Title: TM9SF3, Transmembrane 9 superfamily member in Gallus gallus [A0A3Q2U3C3]

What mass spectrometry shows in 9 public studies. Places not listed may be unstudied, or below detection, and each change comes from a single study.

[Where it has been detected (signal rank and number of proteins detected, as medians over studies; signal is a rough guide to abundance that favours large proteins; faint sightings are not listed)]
- liver	no. 860 of 5300 (1 study)
- bursa of Fabricius (Gallus gallus with Reticuloendotheliosis virus)	no. 1100 of 5600 (1 study)
- chondrogenic micromass culture	no. 1200 of 5900 (1 study)
- midbrain	no. 1500 of 5800 (1 study)
- brain	no. 1500 of 6300 (1 study)
- embryonic fibroblasts	no. 1200 of 2300 (1 study)
- DT40 cells	no. 1900 of 5100 (2 studies, 1800 to 2000)

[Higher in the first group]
- day 15 vs day 1 of chondrogenic culture, in chondrogenic micromass cultures from chicken embryonic limb bud chondroprogenitor cells: 2.4x (n=3)
- day 6 vs day 1 of chondrogenic culture, in chondrogenic micromass cultures from chicken embryonic limb bud chondroprogenitor cells: 2.2x (n=3)

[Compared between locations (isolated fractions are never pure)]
- migrasomes (collagen) vs cell body, in Gallus gallus embryo cells: 3.9x higher (n=3)